Proteome of activated mouse splenic CD8+ T cells cultured with astrocyte-conditioned medium [1-306 of 7663]

CD8+ T cells were isolated from the spleens of adult female C57BL/6 mice, then activated and expanded in culture with interleukin-2. For two days they were exposed to medium conditioned by astrocyte spheres that either did or did not carry active STAT3, with or without the Timp1 gene. The study links these astrocytes to suppression of cytotoxic T cells in brain metastases through TIMP1, a secreted protease inhibitor, acting on CD63 on the T cells. This page pools all of these culture conditions to describe what the cells contain.

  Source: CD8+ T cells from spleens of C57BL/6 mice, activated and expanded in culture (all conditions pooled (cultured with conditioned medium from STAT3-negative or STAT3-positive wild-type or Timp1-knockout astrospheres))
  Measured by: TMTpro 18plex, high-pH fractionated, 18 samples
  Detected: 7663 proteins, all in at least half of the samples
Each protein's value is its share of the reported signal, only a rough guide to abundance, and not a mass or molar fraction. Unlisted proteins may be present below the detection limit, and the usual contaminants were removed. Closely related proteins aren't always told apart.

gene	protein name	amount (%)
Plec	Plectin	0.34
Actb	Actin, cytoplasmic 1	0.33
Ahnak	AHNAK nucleoprotein	0.29
Dync1h1	Cytoplasmic dynein 1 heavy chain 1	0.28
Myh9	Myosin-9	0.26
Flna	Filamin-A	0.25
Eef1a1	Elongation factor 1-alpha 1	0.23
Pkm	Pyruvate kinase PKM	0.21
Sptan1	Spectrin alpha chain, non-erythrocytic 1	0.2
Hspa5	Endoplasmic reticulum chaperone BiP	0.2
Rnf213	E3 ubiquitin-protein ligase RNF213	0.2
Atp5f1a	ATP synthase F(1) complex subunit alpha, mitochondrial	0.19
Tln1	Talin-1	0.18
Eif3a	Eukaryotic translation initiation factor 3 subunit A	0.17
Tubb4b/Tubb4a	Tubulin beta-4B chain	0.17
Eef2	Elongation factor 2	0.17
Gapdh	Glyceraldehyde-3-phosphate dehydrogenase	0.16
Fasn	Fatty acid synthase	0.16
Ncl	Nucleolin	0.16
Pgk1	Phosphoglycerate kinase 1	0.16
Hnrnpa2b1	Heterogeneous nuclear ribonucleoproteins A2/B1	0.16
Hsp90ab1	Heat shock protein HSP 90-beta	0.15
Hnrnpm	Heterogeneous nuclear ribonucleoprotein M	0.15
Vim	Vimentin	0.15
Ranbp2	E3 SUMO-protein ligase RanBP2	0.14
Macf1	Microtubule-actin cross-linking factor 1, isoforms 1/2/3/4	0.14
Eprs1	Bifunctional glutamate/proline--tRNA ligase	0.14
H4c1	Histone H4	0.14
Sptbn1	Spectrin beta chain, non-erythrocytic 1	0.14
P4hb	Protein disulfide-isomerase	0.14
Hsp90b1	Endoplasmin	0.14
Hspa8	Heat shock cognate 71 kDa protein	0.14
Anxa6	Annexin A6	0.14
Atp5f1b	ATP synthase F(1) complex catalytic subunit beta, mitochondrial	0.14
Prpf8	Pre-mRNA-processing-splicing factor 8	0.13
Gcn1	Stalled ribosome sensor GCN1	0.13
Anxa5	Annexin A5	0.13
Mki67	Proliferation marker protein Ki-67	0.12
Snrnp200	U5 small nuclear ribonucleoprotein 200 kDa helicase	0.12
Gvin1	Interferon-induced very large GTPase 1	0.12
Syne2	Nesprin-2	0.12
Pdia3	Protein disulfide-isomerase A3	0.12
Smc1a	Structural maintenance of chromosomes protein 1A	0.12
Lrpprc	Leucine-rich PPR motif-containing protein, mitochondrial	0.12
Iqgap1	Ras GTPase-activating-like protein IQGAP1	0.12
Ddx5	Probable ATP-dependent RNA helicase DDX5	0.12
Ubr4	E3 ubiquitin-protein ligase UBR4	0.11
Gzmb	Granzyme B(G,H)	0.11
Tpr	Nucleoprotein TPR	0.11
Hspd1	60 kDa heat shock protein, mitochondrial	0.11
Dnmt1	DNA (cytosine-5)-methyltransferase 1	0.11
Rps4x	Small ribosomal subunit protein eS4	0.11
Chd4	Chromodomain-helicase-DNA-binding protein 4	0.11
Cct8	T-complex protein 1 subunit theta	0.1
Canx	Calnexin	0.1
Msn	Moesin	0.1
Hnrnpa1	Heterogeneous nuclear ribonucleoprotein A1	0.1
Cltc	Clathrin heavy chain 1	0.099
Hspa9	Stress-70 protein, mitochondrial	0.099
Top2b	DNA topoisomerase 2-beta	0.099
Hnrnpa3	Heterogeneous nuclear ribonucleoprotein A3	0.098
Vcp	Transitional endoplasmic reticulum ATPase	0.098
Rpl3	Large ribosomal subunit protein uL3	0.097
Pdia4	Protein disulfide-isomerase A4	0.097
Rps3	Small ribosomal subunit protein uS3	0.097
Stip1	Stress-induced-phosphoprotein 1	0.095
Eif4g1	Eukaryotic translation initiation factor 4 gamma 1	0.094
Immt	MICOS complex subunit Mic60	0.094
Atp2a2	Sarcoplasmic/endoplasmic reticulum calcium ATPase 2	0.094
Vars1	Valine--tRNA ligase	0.093
Tpm1	Tropomyosin alpha-1 chain	0.092
Smc2	Structural maintenance of chromosomes protein 2	0.092
Tkt	Transketolase	0.091
Rpl5	Large ribosomal subunit protein uL18	0.091
Smc3	Structural maintenance of chromosomes protein 3	0.091
Hspa4	Heat shock 70 kDa protein 4	0.091
Acaca	Acetyl-CoA carboxylase 1	0.09
Calm3/Calm2/Calm1	Calmodulin-3	0.09
Uba1	Ubiquitin-like modifier-activating enzyme 1	0.09
Mdh2	Malate dehydrogenase, mitochondrial	0.089
Smchd1	Structural maintenance of chromosomes flexible hinge domain-containing protein 1	0.089
Mcm3	DNA replication licensing factor MCM3	0.089
Vcl	Vinculin	0.088
Numa1	Nuclear mitotic apparatus protein 1	0.088
Slc25a5	ADP/ATP translocase 2	0.088
Birc6	Dual E2 ubiquitin-conjugating enzyme/E3 ubiquitin-protein ligase BIRC6	0.087
Snd1	Staphylococcal nuclease domain-containing protein 1	0.086
Igf2r	Cation-independent mannose-6-phosphate receptor	0.085
Ahcy	Adenosylhomocysteinase	0.085
Cad	Multifunctional protein CAD	0.085
Rars1	Arginine--tRNA ligase, cytoplasmic	0.084
Ckap5	Cytoskeleton-associated protein 5	0.084
Kif5b	Kinesin-1 heavy chain	0.084
Hadha	Trifunctional enzyme subunit alpha, mitochondrial	0.084
Rrbp1	Ribosome-binding protein 1	0.084
Lmna	Prelamin-A/C	0.083
Rbmxl1	RNA binding motif protein, X-linked-like-1	0.083
Hk1	Hexokinase-1	0.082
Srsf1	Serine/arginine-rich splicing factor 1	0.082
Golgb1	Golgin B1	0.082
Eftud2	116 kDa U5 small nuclear ribonucleoprotein component	0.082
Myo5a	Unconventional myosin-Va	0.082
Eif4a1	Eukaryotic initiation factor 4A-I	0.081
Naa15	N-alpha-acetyltransferase 15, NatA auxiliary subunit	0.081
Iars1	Isoleucine--tRNA ligase, cytoplasmic	0.081
Rps6	Small ribosomal subunit protein eS6	0.08
Ecpas	Proteasome adapter and scaffold protein ECM29	0.079
Psmc5	26S proteasome regulatory subunit 8	0.079
Mthfd1l	Monofunctional C1-tetrahydrofolate synthase, mitochondrial	0.079
Lars1	Leucine--tRNA ligase, cytoplasmic	0.079
Mcm2	DNA replication licensing factor MCM2	0.078
Pgm1	Phosphoglucomutase-1	0.078
Wnk1	Serine/threonine-protein kinase WNK1	0.078
Copa	Coatomer subunit alpha	0.078
Lmnb1	Lamin-B1	0.077
Utrn	Utrophin	0.077
Polr2a	DNA-directed RNA polymerase II subunit RPB1	0.077
Hnrnpu	Heterogeneous nuclear ribonucleoprotein U	0.077
Sfpq	Splicing factor, proline- and glutamine-rich	0.077
Mcm4	DNA replication licensing factor MCM4	0.077
Tpi1	Triosephosphate isomerase	0.077
Coro1a	Coronin-1A	0.076
Diaph1	Protein diaphanous homolog 1	0.076
Dhx15	ATP-dependent RNA helicase DHX15	0.076
Map4	Microtubule-associated protein 4	0.076
Acly	ATP-citrate synthase	0.076
Fkbp4	Peptidyl-prolyl cis-trans isomerase FKBP4	0.075
Ddx3x	ATP-dependent RNA helicase DDX3X	0.075
Fmnl1	Formin-like protein 1	0.075
Top1	DNA topoisomerase 1	0.075
Inpp5d	Phosphatidylinositol 3,4,5-trisphosphate 5-phosphatase 1	0.075
Myo7a	Unconventional myosin-VIIa	0.075
Atp1a1	Sodium/potassium-transporting ATPase subunit alpha-1	0.075
Nampt	Nicotinamide phosphoribosyltransferase	0.075
Anxa2	Annexin A2	0.074
Top2a	DNA topoisomerase 2-alpha	0.074
Ddx21	Nucleolar RNA helicase 2	0.074
Cct5	T-complex protein 1 subunit epsilon	0.074
Ddb1	DNA damage-binding protein 1	0.074
Gspt1	Eukaryotic peptide chain release factor GTP-binding subunit ERF3A	0.073
Kars1	Lysine--tRNA ligase	0.073
Lcp1	Plastin-2	0.073
Cct3	T-complex protein 1 subunit gamma	0.073
Hcls1	Hematopoietic lineage cell-specific protein	0.073
Smc4	Structural maintenance of chromosomes protein 4	0.073
Smarca5	SWI/SNF-related matrix-associated actin-dependent regulator of chromatin subfamily A member 5	0.072
Rpl4	Large ribosomal subunit protein uL4	0.072
Tufm	Elongation factor Tu, mitochondrial	0.072
Calr	Calreticulin	0.071
Nme2	Nucleoside diphosphate kinase B	0.071
Lta4h	Leukotriene A-4 hydrolase	0.071
Parp14	Protein mono-ADP-ribosyltransferase PARP14	0.071
Cnot1	CCR4-NOT transcription complex subunit 1	0.071
Dars1	Aspartate--tRNA ligase, cytoplasmic	0.071
Heatr1	HEAT repeat-containing protein 1	0.071
Dst	Dystonin	0.071
Slc25a3	Solute carrier family 25 member 3	0.071
Cct6a	T-complex protein 1 subunit zeta	0.071
Nup93	Nuclear pore complex protein Nup93	0.071
Prrc2c	Protein PRRC2C	0.07
Hyou1	Hypoxia up-regulated protein 1	0.07
Baz1b	Tyrosine-protein kinase BAZ1B	0.07
Ptprc	Receptor-type tyrosine-protein phosphatase C	0.069
Hadhb	Trifunctional enzyme subunit beta, mitochondrial	0.069
Mcm5	DNA replication licensing factor MCM5	0.069
Ldha	L-lactate dehydrogenase A chain	0.068
Nono	Non-POU domain-containing octamer-binding protein	0.068
Mdn1	Midasin	0.068
Rpn1	Dolichyl-diphosphooligosaccharide--protein glycosyltransferase subunit 1	0.068
Shmt2	Serine hydroxymethyltransferase, mitochondrial	0.068
Gart	Trifunctional purine biosynthetic protein adenosine-3	0.068
Aldoa	Fructose-bisphosphate aldolase A	0.068
Cct4	T-complex protein 1 subunit delta	0.067
Pdcd6ip	Programmed cell death 6-interacting protein	0.067
Psmc1	26S proteasome regulatory subunit 4	0.067
Mcm6	DNA replication licensing factor MCM6	0.067
Gdi2	Rab GDP dissociation inhibitor beta	0.066
Ddx1	ATP-dependent RNA helicase DDX1	0.066
Ddx46	Probable ATP-dependent RNA helicase DDX46	0.066
Tars1	Threonine--tRNA ligase 1, cytoplasmic	0.066
Actr3	Actin-related protein 3	0.066
Pitrm1	Presequence protease, mitochondrial	0.065
Pfkp	ATP-dependent 6-phosphofructokinase, platelet type	0.065
Prpf19	Pre-mRNA-processing factor 19	0.065
Por	NADPH--cytochrome P450 reductase	0.065
Arhgdia	Rho GDP-dissociation inhibitor 1	0.065
Upf1	Regulator of nonsense transcripts 1	0.065
Cs	Citrate synthase, mitochondrial	0.065
Cct2	T-complex protein 1 subunit beta	0.065
Mthfd1	C-1-tetrahydrofolate synthase, cytoplasmic	0.065
Hars1	Histidine--tRNA ligase, cytoplasmic	0.065
Eea1	Early endosome antigen 1	0.064
Uggt1	UDP-glucose:glycoprotein glucosyltransferase 1	0.064
Rad50	DNA repair protein RAD50	0.064
Fbl	rRNA 2'-O-methyltransferase fibrillarin	0.064
Ywhag	14-3-3 protein gamma	0.064
Huwe1	E3 ubiquitin-protein ligase HUWE1	0.064
Oxct1	Succinyl-CoA:3-ketoacid coenzyme A transferase 1, mitochondrial	0.064
Pcna	Proliferating cell nuclear antigen	0.063
Hdlbp	Vigilin	0.063
Rps27a	Ubiquitin-ribosomal protein eS31 fusion protein	0.063
Got2	Aspartate aminotransferase, mitochondrial	0.063
Fkbp5	Peptidyl-prolyl cis-trans isomerase FKBP5	0.062
Nup98	Nuclear pore complex protein Nup98-Nup96	0.062
Anxa1	Annexin A1	0.062
Dock2	Dedicator of cytokinesis protein 2	0.062
Sf3b2	Splicing factor 3B subunit 2	0.062
Fabp5	Fatty acid-binding protein 5	0.062
Rpl23a	Large ribosomal subunit protein uL23	0.062
Cyfip2	Cytoplasmic FMR1-interacting protein 2	0.062
Lig1	DNA ligase 1	0.062
Aldh18a1	Delta-1-pyrroline-5-carboxylate synthase	0.062
Trim28	Transcription intermediary factor 1-beta	0.062
Itgb2	Integrin beta-2	0.062
Aars1	Alanine--tRNA ligase, cytoplasmic	0.061
Ktn1	Kinectin	0.061
Eif4g2	Eukaryotic translation initiation factor 4 gamma 2	0.061
Aco2	Aconitate hydratase, mitochondrial	0.061
Ogdh	2-oxoglutarate dehydrogenase complex component E1	0.061
Flnb	Filamin-B	0.061
Gm12185	Predicted gene 12185	0.061
Aldh2	Aldehyde dehydrogenase, mitochondrial	0.06
Myo1g	Unconventional myosin-Ig	0.06
Rps2	Small ribosomal subunit protein uS5	0.06
Nsun2	RNA cytosine C(5)-methyltransferase NSUN2	0.06
Tgtp1/Tgtp2	T-cell-specific guanine nucleotide triphosphate-binding protein 1	0.06
Tpm3-rs7	Tropomyosin 3, related sequence 7	0.06
Mtap	S-methyl-5'-thioadenosine phosphorylase	0.06
Dock8	Dedicator of cytokinesis protein 8	0.06
Hnrnpul2	Heterogeneous nuclear ribonucleoprotein U-like protein 2	0.06
Copb2	Coatomer subunit beta'	0.06
Usp9x	Ubiquitin carboxyl-terminal hydrolase 9X	0.06
Psmc2	26S proteasome regulatory subunit 7	0.059
Gars1	Glycine--tRNA ligase	0.059
Tgm2	Protein-glutamine gamma-glutamyltransferase 2	0.059
Cct7	T-complex protein 1 subunit eta	0.059
Hnrnpk	Heterogeneous nuclear ribonucleoprotein K	0.059
Erap1	Endoplasmic reticulum aminopeptidase 1	0.059
Pdcd11	Protein RRP5 homolog	0.059
Nup214	Nuclear pore complex protein Nup214	0.059
Pbrm1	Protein polybromo-1	0.059
Itgal	Integrin alpha-L	0.058
Hcfc1	Host cell factor 1	0.058
Ifi47	GTP-binding protein	0.058
Rpl10a	Large ribosomal subunit protein uL1	0.058
Gimap4	GTPase IMAP family member 4	0.058
Dhx9	ATP-dependent RNA helicase A	0.058
Dock11	Dedicator of cytokinesis protein 11	0.058
Hk2	Hexokinase-2	0.058
Copg1	Coatomer subunit gamma-1	0.058
Impdh2	Inosine-5'-monophosphate dehydrogenase 2	0.058
Syncrip	Heterogeneous nuclear ribonucleoprotein Q	0.057
Srp68	Signal recognition particle subunit SRP68	0.057
Nup205	Nucleoporin 205	0.057
Nnt	NAD(P) transhydrogenase, mitochondrial	0.057
Rps6ka3	Ribosomal protein S6 kinase alpha-3	0.057
Hmgb1	High mobility group protein B1	0.057
Rpl6	Large ribosomal subunit protein eL6	0.057
Dnajc13	DnaJ heat shock protein family (Hsp40) member C13	0.057
Tpp2	Tripeptidyl-peptidase 2	0.057
Pygb	Glycogen phosphorylase, brain form	0.056
Eif3b	Eukaryotic translation initiation factor 3 subunit B	0.056
Supt16h	FACT complex subunit SPT16	0.056
Pds5b	Sister chromatid cohesion protein PDS5 homolog B	0.056
Tmpo	Lamina-associated polypeptide 2, isoforms alpha/zeta	0.056
Rab1a	Ras-related protein Rab-1A	0.056
Epb41l2	Band 4.1-like protein 2	0.056
Tcp1	T-complex protein 1 subunit alpha	0.056
Cand1	Cullin-associated NEDD8-dissociated protein 1	0.056
Iigp1	Interferon-inducible GTPase 1	0.056
Lonp1	Lon protease homolog, mitochondrial	0.056
Atrx	Transcriptional regulator ATRX	0.055
Gbp7	Guanylate-binding protein 7	0.055
Csde1	Cold shock domain-containing protein E1	0.055
Etfa	Electron transfer flavoprotein subunit alpha, mitochondrial	0.055
Akr1a1	Aldo-keto reductase family 1 member A1	0.055
H1-5	Histone H1.5	0.055
Son	Protein SON	0.055
Ndufs1	NADH-ubiquinone oxidoreductase 75 kDa subunit, mitochondrial	0.054
Clip1	CAP-Gly domain-containing linker protein 1	0.054
Eef1g	Elongation factor 1-gamma	0.054
Psma4	Proteasome subunit alpha type-4	0.054
Copb1	Coatomer subunit beta	0.054
Matr3	Matrin-3	0.054
Yars1	Tyrosine--tRNA ligase, cytoplasmic	0.054
Eif5a	Eukaryotic translation initiation factor 5A-1	0.054
Rps9	Small ribosomal subunit protein uS4	0.054
Wdr1	WD repeat-containing protein 1	0.054
Supt6h	Transcription elongation factor SPT6	0.054
Hsph1	Heat shock protein 105 kDa	0.053
Actn4	Alpha-actinin-4	0.053
Ide	Insulin-degrading enzyme	0.053
Arhgdib	Rho GDP-dissociation inhibitor 2	0.053
Usp7	Ubiquitin carboxyl-terminal hydrolase 7	0.053
Smarcc1	SWI/SNF complex subunit SMARCC1	0.053
Psmd2	26S proteasome non-ATPase regulatory subunit 2	0.053
Idh3a	Isocitrate dehydrogenase [NAD] subunit alpha, mitochondrial	0.053
Atic	Bifunctional purine biosynthesis protein ATIC	0.053
Mia3	Transport and Golgi organization protein 1 homolog	0.053
Sdha	Succinate dehydrogenase [ubiquinone] flavoprotein subunit, mitochondrial	0.052
Samhd1	Deoxynucleoside triphosphate triphosphohydrolase SAMHD1	0.052
Gzma	Granzyme A	0.052
Sf3b3	Splicing factor 3B subunit 3	0.052
Ipo5	Importin-5	0.052
Larp1	La-related protein 1	0.052
Psmd1	26S proteasome non-ATPase regulatory subunit 1	0.052

Cytoskeletal scaffolds (plectin, AHNAK, non-muscle myosin-9, filamin-A, talin-1), translation factors, chaperones and glycolytic enzymes lead the list. Granzyme B, Ki-67 and fatty acid synthase rank high, as expected for proliferating effector cytotoxic T cells. The interferon-induced GTPase GVIN1 also ranks high. Values are each protein's share of the total signal, not absolute amounts. The ranking comes from summed peptide signal, which tends to place very large proteins such as plectin, AHNAK, dynein heavy chain and RNF213 higher than their molar abundance would.